Protein composition of FACS-sorted mouse cone photoreceptors (rows 1–280 of 1121)

Cone photoreceptors were isolated from adult mouse retinas by trituration and fluorescence-activated cell sorting. The sorting relied on a transgenic line that expresses enhanced green fluorescent protein in all cones under Rac3 regulatory sequences. Cones make up only about 3% of mouse photoreceptors and mediate daylight and colour vision. The sorting process strips most outer segments, so the material consists mainly of cell bodies.

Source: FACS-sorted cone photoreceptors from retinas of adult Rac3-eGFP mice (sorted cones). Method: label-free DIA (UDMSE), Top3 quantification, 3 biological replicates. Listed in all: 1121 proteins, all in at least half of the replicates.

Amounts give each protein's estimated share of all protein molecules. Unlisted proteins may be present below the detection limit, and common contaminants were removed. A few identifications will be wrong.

- Alpha-enolase (Eno1) [P17182] [9100 ppm]
- Heat shock cognate 71 kDa protein (Hspa8) [P63017] [7900 ppm]
- Fructose-bisphosphate aldolase A (Aldoa) [P05064] [7800 ppm]
- ATP synthase F(1) complex catalytic subunit beta, mitochondrial (Atp5f1b) [P56480] [7500 ppm]
- Phosphoglycerate kinase 1 (Pgk1) [P09411] [7400 ppm]
- Pyruvate kinase PKM (Pkm) [P52480] [7300 ppm]
- 14-3-3 protein zeta/delta (Ywhaz) [P63101] [6800 ppm]
- Malate dehydrogenase, cytoplasmic (Mdh1) [P14152] [6700 ppm]
- Histone H3.3C (H3-5) [P02301] [6400 ppm]
- Sodium/potassium-transporting ATPase subunit alpha-3 (Atp1a3) [Q6PIC6] [6400 ppm]
- Creatine kinase B-type (Ckb) [Q04447] [6300 ppm]
- Glyceraldehyde-3-phosphate dehydrogenase (Gapdh) [P16858] [6100 ppm]
- S-arrestin (Sag) [P20443] [6100 ppm]
- Creatine kinase U-type, mitochondrial (Ckmt1) [P30275] [6000 ppm]
- Tubulin alpha-1A chain (Tuba1a) [P68369] [6000 ppm]
- Glycogen phosphorylase, muscle form (Pygm) [Q9WUB3] [5800 ppm]
- Phosphoglycerate mutase 1 (Pgam1) [Q9DBJ1] [5600 ppm]
- Heat shock protein HSP 90-alpha (Hsp90aa1) [P07901] [5600 ppm]
- Gamma-enolase (Eno2) [P17183] [5300 ppm]
- Guanine nucleotide-binding protein G(t) subunit alpha-2 (Gnat2) [P50149] [5100 ppm]
- Glucose-6-phosphate isomerase (Gpi) [P06745] [5100 ppm]
- L-lactate dehydrogenase A chain (Ldha) [P06151] [5100 ppm]
- Histone H2B type 1-F/J/L (H2bc7) [P10853] [5000 ppm]
- Vesicle-associated membrane protein 2 (Vamp2) [P63044] [5000 ppm]
- Actin, cytoplasmic 1 (Actb) [P60710] [4900 ppm]
- Aspartate aminotransferase, cytoplasmic (Got1) [P05201] [4900 ppm]
- Triosephosphate isomerase (Tpi1) [P17751] [4800 ppm]
- Heterogeneous nuclear ribonucleoprotein K (Hnrnpk) [P61979] [4700 ppm]
- ATP synthase F(1) complex subunit alpha, mitochondrial (Atp5f1a) [Q03265] [4700 ppm]
- Tubulin alpha-4A chain (Tuba4a) [P68368] [4600 ppm]
- Tubulin beta-5 chain (Tubb5) [P99024] [4600 ppm]
- 14-3-3 protein epsilon (Ywhae) [P62259] [4600 ppm]
- Carbonic anhydrase 2 (Ca2) [P00920] [4000 ppm]
- Recoverin (Rcvrn) [P34057] [4000 ppm]
- Aspartate aminotransferase, mitochondrial (Got2) [P05202] [3900 ppm]
- Guanine nucleotide-binding protein G(I)/G(S)/G(T) subunit beta-3 (Gnb3) [Q61011] [3900 ppm]
- Malate dehydrogenase, mitochondrial (Mdh2) [P08249] [3900 ppm]
- Heterogeneous nuclear ribonucleoproteins A2/B1 (Hnrnpa2b1) [O88569] [3800 ppm]
- Lamin-B1 (Lmnb1) [P14733] [3800 ppm]
- Histone H1.1 (H1-1) [P43275] [3800 ppm]
- Heterogeneous nuclear ribonucleoprotein A3 (Hnrnpa3) [Q8BG05] [3600 ppm]
- Adenosylhomocysteinase (Ahcy) [P50247] [3600 ppm]
- Nucleolin (Ncl) [P09405] [3500 ppm]
- Dihydropyrimidinase-related protein 3 (Dpysl3) [Q62188] [3500 ppm]
- Ubiquitin-ribosomal protein eL40 fusion protein (Uba52) [P62984] [3500 ppm]
- Heterogeneous nuclear ribonucleoprotein U (Hnrnpu) [Q8VEK3] [3500 ppm]
- Transaldolase (Taldo1) [Q93092] [3500 ppm]
- Non-selective voltage-gated ion channel VDAC1 (Vdac1) [Q60932] [3500 ppm]
- Lactoylglutathione lyase (Glo1) [Q9CPU0] [3400 ppm]
- Glutathione S-transferase P 1 (Gstp1) [P19157] [3400 ppm]
- Peroxiredoxin-2 (Prdx2) [Q61171] [3400 ppm]
- Synaptotagmin-1 (Syt1) [P46096] [3300 ppm]
- Non-histone chromosomal protein HMG-14 (Hmgn1) [P18608] [3300 ppm]
- Cytochrome c oxidase subunit 4 isoform 1, mitochondrial (Cox4i1) [P19783] [3300 ppm]
- Peptidyl-prolyl cis-trans isomerase A (Ppia) [P17742] [3300 ppm]
- Aconitate hydratase, mitochondrial (Aco2) [Q99KI0] [3300 ppm]
- Tubulin beta-4B chain (Tubb4b) [P68372] [3300 ppm]
- GTP-binding nuclear protein Ran (Ran) [P62827] [3200 ppm]
- Heterogeneous nuclear ribonucleoprotein A1 (Hnrnpa1) [P49312] [3200 ppm]
- 14-3-3 protein theta (Ywhaq) [P68254] [3200 ppm]
- ADP/ATP translocase 2 (Slc25a5) [P51881] [3100 ppm]
- Arrestin-C (Arr3) [Q9EQP6] [3100 ppm]
- Core histone macro-H2A.1 (Macroh2a1) [Q9QZQ8] [3100 ppm]
- Ras-related protein Rab-3A (Rab3a) [P63011] [3100 ppm]
- Heterogeneous nuclear ribonucleoprotein D0 (Hnrnpd) [Q60668] [3100 ppm]
- Guanylate kinase (Guk1) [Q64520] [3100 ppm]
- ADP/ATP translocase 1 (Slc25a4) [P48962] [3000 ppm]
- Solute carrier family 25 member 3 (Slc25a3) [Q8VEM8] [3000 ppm]
- Methyl-CpG-binding protein 2 (Mecp2) [Q9Z2D6] [2900 ppm]
- Isocitrate dehydrogenase [NAD] subunit alpha, mitochondrial (Idh3a) [Q9D6R2] [2900 ppm]
- Histone H1.0 (H1-0) [P10922] [2800 ppm]
- Acidic leucine-rich nuclear phosphoprotein 32 family member A (Anp32a) [O35381] [2800 ppm]
- Clathrin heavy chain 1 (Cltc) [Q68FD5] [2700 ppm]
- Beta-actin-like protein 2 (Actbl2) [Q8BFZ3] [2700 ppm]
- Spliceosome RNA helicase Ddx39b (Ddx39b) [Q9Z1N5] [2700 ppm]
- Synaptophysin (Syp) [Q62277] [2700 ppm]
- Cytochrome c oxidase subunit 7A2, mitochondrial (Cox7a2) [P48771] [2700 ppm]
- Sodium/potassium-transporting ATPase subunit beta-2 (Atp1b2) [P14231] [2700 ppm]
- Poly(rC)-binding protein 1 (Pcbp1) [P60335] [2700 ppm]
- Rhodopsin (Rho) [P15409] [2700 ppm]
- Heterogeneous nuclear ribonucleoprotein L (Hnrnpl) [Q8R081] [2700 ppm]
- Hypoxanthine-guanine phosphoribosyltransferase (Hprt1) [P00493] [2700 ppm]
- Retinoschisin (Rs1) [Q9Z1L4] [2600 ppm]
- Transitional endoplasmic reticulum ATPase (Vcp) [Q01853] [2600 ppm]
- High mobility group protein B1 (Hmgb1) [P63158] [2600 ppm]
- Calnexin (Canx) [P35564] [2600 ppm]
- Acidic leucine-rich nuclear phosphoprotein 32 family member E (Anp32e) [P97822] [2600 ppm]
- Peroxiredoxin-1 (Prdx1) [P35700] [2600 ppm]
- Probable ATP-dependent RNA helicase DDX5 (Ddx5) [Q61656] [2600 ppm]
- Elongation factor 1-alpha 1 (Eef1a1) [P10126] [2500 ppm]
- Inosine-5'-monophosphate dehydrogenase 1 (Impdh1) [P50096] [2500 ppm]
- PC4 and SFRS1-interacting protein (Psip1) [Q99JF8] [2500 ppm]
- Phosphatidate cytidylyltransferase 2 (Cds2) [Q99L43] [2500 ppm]
- Heterogeneous nuclear ribonucleoprotein A/B (Hnrnpab) [Q99020] [2500 ppm]
- 60 kDa heat shock protein, mitochondrial (Hspd1) [P63038] [2500 ppm]
- Synaptic vesicle glycoprotein 2B (Sv2b) [Q8BG39] [2400 ppm]
- Vesicle-fusing ATPase (Nsf) [P46460] [2400 ppm]
- Syntaxin-binding protein 1 (Stxbp1) [O08599] [2400 ppm]
- Poly(rC)-binding protein 2 (Pcbp2) [Q61990] [2300 ppm]
- V-type proton ATPase subunit B, brain isoform (Atp6v1b2) [P62814] [2300 ppm]
- Syntaxin-3 (Stx3) [Q64704] [2300 ppm]
- Short-wave-sensitive opsin 1 (Opn1sw) [P51491] [2300 ppm]
- Soluble lamin-associated protein of 75 kDa (Fam169a) [Q5XG69] [2300 ppm]
- V-type proton ATPase catalytic subunit A (Atp6v1a) [P50516] [2300 ppm]
- Heat shock protein HSP 90-beta (Hsp90ab1) [P11499] [2300 ppm]
- TAR DNA-binding protein 43 (Tardbp) [Q921F2] [2300 ppm]
- Protein PALS2 (Pals2) [Q9JLB0] [2200 ppm]
- Tubulin alpha-1B chain (Tuba1b) [P05213] [2200 ppm]
- Ubiquitin-like modifier-activating enzyme 1 (Uba1) [Q02053] [2200 ppm]
- Endoplasmic reticulum chaperone BiP (Hspa5) [P20029] [2200 ppm]
- Heterogeneous nuclear ribonucleoprotein H (Hnrnph1) [O35737] [2100 ppm]
- ATP synthase peripheral stalk subunit b, mitochondrial (Atp5pb) [Q9CQQ7] [2100 ppm]
- Histone H4 (H4c1) [P62806] [2100 ppm]
- Protein lin-7 homolog C (Lin7c) [O88952] [2100 ppm]
- Non-POU domain-containing octamer-binding protein (Nono) [Q99K48] [2100 ppm]
- Junction plakoglobin (Jup) [Q02257] [2100 ppm]
- Histone H2B type 2-E (H2bc21) [Q64524] [2100 ppm]
- High mobility group protein HMG-I/HMG-Y (Hmga1) [P17095] [2100 ppm]
- ADP-ribosylation factor 1 (Arf1) [P84078] [2000 ppm]
- Serine/arginine-rich splicing factor 3 (Srsf3) [P84104] [2000 ppm]
- Transketolase (Tkt) [P40142] [2000 ppm]
- Histone H2A type 1-H (H2ac12) [Q8CGP6] [2000 ppm]
- Desmoplakin (Dsp) [E9Q557] [1900 ppm]
- 14-3-3 protein beta/alpha (Ywhab) [Q9CQV8] [1900 ppm]
- L-lactate dehydrogenase B chain (Ldhb) [P16125] [1900 ppm]
- Microtubule-associated protein 1B (Map1b) [P14873] [1900 ppm]
- Myelin expression factor 2 (Myef2) [Q8C854] [1900 ppm]
- Small ribosomal subunit protein uS2 (Rpsa) [P14206] [1900 ppm]
- ATP synthase F(0) complex subunit k, mitochondrial (Atp5mk) [Q78IK2] [1900 ppm]
- Heterogeneous nuclear ribonucleoprotein M (Hnrnpm) [Q9D0E1] [1800 ppm]
- Inorganic pyrophosphatase (Ppa1) [Q9D819] [1800 ppm]
- ELAV-like protein 1 (Elavl1) [P70372] [1800 ppm]
- Glutaminase kidney isoform, mitochondrial (Gls) [D3Z7P3] [1800 ppm]
- Splicing factor, proline- and glutamine-rich (Sfpq) [Q8VIJ6] [1800 ppm]
- Rhodopsin kinase GRK1 (Grk1) [Q9WVL4] [1800 ppm]
- Histone H1.2 (H1-2) [P15864] [1800 ppm]
- V-type proton ATPase subunit d 1 (Atp6v0d1) [P51863] [1800 ppm]
- Tubulin alpha-3 chain (Tuba3a) [P05214] [1800 ppm]
- Hepatoma-derived growth factor-related protein 3 (Hdgfl3) [Q9JMG7] [1800 ppm]
- Histone H1.5 (H1-5) [P43276] [1800 ppm]
- Monocarboxylate transporter 1 (Slc16a1) [P53986] [1800 ppm]
- Polypyrimidine tract-binding protein 2 (Ptbp2) [Q91Z31] [1800 ppm]
- Peptidyl-prolyl cis-trans isomerase FKBP4 (Fkbp4) [P30416] [1700 ppm]
- ATP synthase peripheral stalk subunit d, mitochondrial (Atp5pd) [Q9DCX2] [1700 ppm]
- Dihydropyrimidinase-related protein 2 (Dpysl2) [O08553] [1700 ppm]
- Nucleoside diphosphate kinase A (Nme1) [P15532] [1700 ppm]
- Endoplasmin (Hsp90b1) [P08113] [1700 ppm]
- V-type proton ATPase 116 kDa subunit a 1 (Atp6v0a1) [Q9Z1G4] [1700 ppm]
- Cullin-5 (Cul5) [Q9D5V5] [1600 ppm]
- Arf-GAP with SH3 domain, ANK repeat and PH domain-containing protein 2 (Asap2) [Q7SIG6] [1600 ppm]
- Rab GDP dissociation inhibitor alpha (Gdi1) [P50396] [1600 ppm]
- T-complex protein 1 subunit epsilon (Cct5) [P80316] [1600 ppm]
- C-terminal-binding protein 2 (Ctbp2) [P56546] [1600 ppm]
- Albumin (Alb) [P07724] [1600 ppm]
- Band 4.1-like protein 2 (Epb41l2) [O70318] [1600 ppm]
- Serine/arginine-rich splicing factor 2 (Srsf2) [Q62093] [1600 ppm]
- Cone cGMP-specific 3',5'-cyclic phosphodiesterase subunit alpha' (Pde6c) [Q91ZQ1] [1600 ppm]
- Far upstream element-binding protein 2 (Khsrp) [Q3U0V1] [1600 ppm]
- Large ribosomal subunit protein eL18 (Rpl18) [P35980] [1600 ppm]
- Parkinson disease protein 7 homolog (Park7) [Q99LX0] [1600 ppm]
- Histone H1.4 (H1-4) [P43274] [1600 ppm]
- Transcriptional regulator protein Pur-beta (Purb) [O35295] [1600 ppm]
- Heat shock 70 kDa protein 4 (Hspa4) [Q61316] [1600 ppm]
- Protein INCA1 (Inca1) [Q6PKN7] [1600 ppm]
- Matrin-3 (Matr3) [Q8K310] [1600 ppm]
- Protein disulfide-isomerase A3 (Pdia3) [P27773] [1600 ppm]
- Fructose-bisphosphate aldolase C (Aldoc) [P05063] [1500 ppm]
- Protein unc-119 homolog A (Unc119) [Q9Z2R6] [1500 ppm]
- Heterogeneous nuclear ribonucleoprotein U-like protein 2 (Hnrnpul2) [Q00PI9] [1500 ppm]
- RNA-binding protein FUS (Fus) [P56959] [1500 ppm]
- ADP-ribosylation factor-like protein 3 (Arl3) [Q9WUL7] [1500 ppm]
- Vesicular glutamate transporter 1 (Slc17a7) [Q3TXX4] [1500 ppm]
- Guanine nucleotide-binding protein G(o) subunit alpha (Gnao1) [P18872] [1500 ppm]
- Guanine nucleotide-binding protein G(t) subunit alpha-1 (Gnat1) [P20612] [1500 ppm]
- Cytochrome c oxidase subunit NDUFA4 (Ndufa4) [Q62425] [1500 ppm]
- ATP-citrate synthase (Acly) [Q91V92] [1500 ppm]
- Cytochrome b-c1 complex subunit 1, mitochondrial (Uqcrc1) [Q9CZ13] [1500 ppm]
- ATP synthase peripheral stalk subunit OSCP, mitochondrial (Atp5po) [Q9DB20] [1500 ppm]
- High mobility group protein B2 (Hmgb2) [P30681] [1500 ppm]
- Histone H2A.Z (H2az1) [P0C0S6] [1500 ppm]
- Serine/arginine-rich splicing factor 7 (Srsf7) [Q8BL97] [1500 ppm]
- Keratin, type I cytoskeletal 19 (Krt19) [P19001] [1400 ppm]
- Hsc70-interacting protein (St13) [Q99L47] [1400 ppm]
- RNA-binding motif protein, X chromosome (Rbmx) [Q9WV02] [1400 ppm]
- Heat shock 70 kDa protein 1A (Hspa1a) [Q61696] [1400 ppm]
- CDGSH iron-sulfur domain-containing protein 1 (Cisd1) [Q91WS0] [1400 ppm]
- RNA binding motif protein, X-linked-like-1 (Rbmxl1) [Q91VM5] [1400 ppm]
- Histone H2B type 3-B (H2bc26) [Q8CGP0] [1400 ppm]
- V-type proton ATPase subunit E 1 (Atp6v1e1) [P50518] [1400 ppm]
- RNA-splicing ligase RtcB homolog (Rtcb) [Q99LF4] [1400 ppm]
- T-complex protein 1 subunit beta (Cct2) [P80314] [1400 ppm]
- Beta-enolase (Eno3) [P21550] [1400 ppm]
- ATP-dependent RNA helicase DDX1 (Ddx1) [Q91VR5] [1400 ppm]
- Inositol monophosphatase 1 (Impa1) [O55023] [1400 ppm]
- Tubulin beta-3 chain (Tubb3) [Q9ERD7] [1400 ppm]
- NADH-ubiquinone oxidoreductase 75 kDa subunit, mitochondrial (Ndufs1) [Q91VD9] [1300 ppm]
- ATP synthase F(0) complex subunit e, mitochondrial (Atp5me) [Q06185] [1300 ppm]
- V-type proton ATPase subunit H (Atp6v1h) [Q8BVE3] [1300 ppm]
- Large ribosomal subunit protein uL10 (Rplp0) [P14869] [1300 ppm]
- T-complex protein 1 subunit eta (Cct7) [P80313] [1300 ppm]
- Poly(rC)-binding protein 3 (Pcbp3) [P57722] [1300 ppm]
- Basigin (Bsg) [P18572] [1300 ppm]
- Alcohol dehydrogenase class-3 (Adh5) [P28474] [1300 ppm]
- Stress-induced-phosphoprotein 1 (Stip1) [Q60864] [1300 ppm]
- Vesicle-trafficking protein SEC22b (Sec22b) [O08547] [1300 ppm]
- Heat shock 70 kDa protein 4L (Hspa4l) [P48722] [1300 ppm]
- Plasma membrane calcium-transporting ATPase 1 (Atp2b1) [G5E829] [1300 ppm]
- Interleukin enhancer-binding factor 2 (Ilf2) [Q9CXY6] [1300 ppm]
- Heterochromatin protein 1-binding protein 3 (Hp1bp3) [Q3TEA8] [1300 ppm]
- Dynein light chain 2, cytoplasmic (Dynll2) [Q9D0M5] [1300 ppm]
- Hexokinase-2 (Hk2) [O08528] [1300 ppm]
- Excitatory amino acid transporter 2 (Slc1a2) [P43006] [1300 ppm]
- Synaptotagmin-5 (Syt5) [Q9R0N5] [1200 ppm]
- Transcription intermediary factor 1-beta (Trim28) [Q62318] [1200 ppm]
- Macrophage migration inhibitory factor (Mif) [P34884] [1200 ppm]
- Protein SET (Set) [Q9EQU5] [1200 ppm]
- Cytochrome c oxidase subunit 2 (Mtco2) [P00405] [1200 ppm]
- Eukaryotic initiation factor 4A-III (Eif4a3) [Q91VC3] [1200 ppm]
- NADH dehydrogenase [ubiquinone] iron-sulfur protein 3, mitochondrial (Ndufs3) [Q9DCT2] [1200 ppm]
- Leukotriene A-4 hydrolase (Lta4h) [P24527] [1200 ppm]
- ATP-dependent 6-phosphofructokinase, liver type (Pfkl) [P12382] [1200 ppm]
- Secretory carrier-associated membrane protein 5 (Scamp5) [Q9JKD3] [1200 ppm]
- ADP-ribosylation factor 5 (Arf5) [P84084] [1200 ppm]
- Non-selective voltage-gated ion channel VDAC2 (Vdac2) [Q60930] [1200 ppm]
- Citrate synthase, mitochondrial (Cs) [Q9CZU6] [1200 ppm]
- Nesprin-1 (Syne1) [Q6ZWR6] [1200 ppm]
- T-complex protein 1 subunit theta (Cct8) [P42932] [1200 ppm]
- Heterogeneous nuclear ribonucleoprotein Q (Syncrip) [Q7TMK9] [1200 ppm]
- Small ribosomal subunit protein RACK1 (Rack1) [P68040] [1200 ppm]
- Stress-70 protein, mitochondrial (Hspa9) [P38647] [1200 ppm]
- Guanine nucleotide-binding protein G(I)/G(S)/G(T) subunit beta-1 (Gnb1) [P62874] [1200 ppm]
- Protein DEK (Dek) [Q7TNV0] [1100 ppm]
- Scaffold attachment factor B2 (Safb2) [Q80YR5] [1100 ppm]
- Ubiquitin-conjugating enzyme E2 N (Ube2n) [P61089] [1100 ppm]
- L-gulonolactone oxidase (Gulo) [P58710] [1100 ppm]
- Synaptogyrin-1 (Syngr1) [O55100] [1100 ppm]
- RNA transcription, translation and transport factor protein (RTRAF) [Q9CQE8] [1100 ppm]
- NADP-dependent malic enzyme (Me1) [P06801] [1100 ppm]
- ADP-ribosylation factor 2 (Arf2) [Q8BSL7] [1100 ppm]
- KH domain-containing, RNA-binding, signal transduction-associated protein 1 (Khdrbs1) [Q60749] [1100 ppm]
- Pyruvate dehydrogenase E1 component subunit beta, mitochondrial (Pdhb) [Q9D051] [1100 ppm]
- Heterogeneous nuclear ribonucleoprotein U-like protein 1 (Hnrnpul1) [Q8VDM6] [1100 ppm]
- T-complex protein 1 subunit zeta (Cct6a) [P80317] [1100 ppm]
- MAGUK p55 subfamily member 2 (Mpp2) [Q9WV34] [1100 ppm]
- NADH dehydrogenase [ubiquinone] 1 alpha subcomplex subunit 13 (Ndufa13) [Q9ERS2] [1100 ppm]
- Tubulin alpha chain-like 3 (Tubal3) [Q3UX10] [1100 ppm]
- Nucleophosmin (Npm1) [Q61937] [1100 ppm]
- Dihydropyrimidinase-related protein 5 (Dpysl5) [Q9EQF6] [1100 ppm]
- Heterogeneous nuclear ribonucleoprotein F (Hnrnpf) [Q9Z2X1] [1100 ppm]
- Rootletin (Crocc) [Q8CJ40] [1000 ppm]
- Serine/threonine-protein phosphatase 2A 65 kDa regulatory subunit A alpha isoform (Ppp2r1a) [Q76MZ3] [1000 ppm]
- Spectrin alpha chain, non-erythrocytic 1 (Sptan1) [P16546] [1000 ppm]
- 6-phosphogluconate dehydrogenase, decarboxylating (Pgd) [Q9DCD0] [1000 ppm]
- Reticulon-1 (Rtn1) [Q8K0T0] [1000 ppm]
- Serine/arginine-rich splicing factor 1 (Srsf1) [Q6PDM2] [1000 ppm]
- Casein kinase II subunit alpha (Csnk2a1) [Q60737] [1000 ppm]
- Annexin A2 (Anxa2) [P07356] [1000 ppm]
- Ras-related protein Rab-35 (Rab35) [Q6PHN9] [1000 ppm]
- Large ribosomal subunit protein uL5 (Rpl11) [Q9CXW4] [1000 ppm]
- Cofilin-1 (Cfl1) [P18760] [1000 ppm]
- Calcium/calmodulin-dependent protein kinase type II subunit delta (Camk2d) [Q6PHZ2] [1000 ppm]
- Guanylyl cyclase-activating protein 1 (Guca1a) [P43081] [1000 ppm]
- Reticulon-4 (Rtn4) [Q99P72] [990 ppm]
- Cytochrome c oxidase subunit 6B1 (Cox6b1) [P56391] [990 ppm]
- Cytochrome b-c1 complex subunit 2, mitochondrial (Uqcrc2) [Q9DB77] [990 ppm]
- DNA repair nuclease/redox regulator APEX1 (Apex1) [P28352] [980 ppm]
- Calreticulin (Calr) [P14211] [980 ppm]
- Cytochrome c oxidase subunit 6C (Cox6c) [Q9CPQ1] [980 ppm]
- Cathepsin D (Ctsd) [P18242] [980 ppm]
- Ras-related protein Rab-1A (Rab1a) [P62821] [970 ppm]
- Large ribosomal subunit protein uL4 (Rpl4) [Q9D8E6] [960 ppm]
- Heterogeneous nuclear ribonucleoprotein H2 (Hnrnph2) [P70333] [960 ppm]
- Small ribosomal subunit protein uS3 (Rps3) [P62908] [960 ppm]
- Ubiquitin-conjugating enzyme E2 variant 1 (Ube2v1) [Q9CZY3] [950 ppm]
- Retinal rod rhodopsin-sensitive cGMP 3',5'-cyclic phosphodiesterase subunit delta (Pde6d) [O55057] [950 ppm]
- S-formylglutathione hydrolase (Esd) [Q9R0P3] [950 ppm]
- V-type proton ATPase 16 kDa proteolipid subunit c (Atp6v0c) [P63082] [950 ppm]
- ATP synthase F(0) complex subunit f, mitochondrial (Atp5mf) [P56135] [940 ppm]
- Succinate--CoA ligase [ADP-forming] subunit beta, mitochondrial (Sucla2) [Q9Z2I9] [930 ppm]
- Eukaryotic translation initiation factor 3 subunit G (Eif3g) [Q9Z1D1] [930 ppm]

Cone-specific phototransduction proteins are prominent, including cone transducin alpha (Gnat2) and the G-protein beta-3 subunit (Gnb3). Energy-metabolism enzymes are also abundant: glycolytic enzymes, brain and mitochondrial creatine kinases, and muscle-type glycogen phosphorylase. S-arrestin ranks high as well, above Gnat2. Mouse cones express this arrestin too, though some carryover from the far more numerous rods may contribute. Müller glia fragments are also known to co-sort.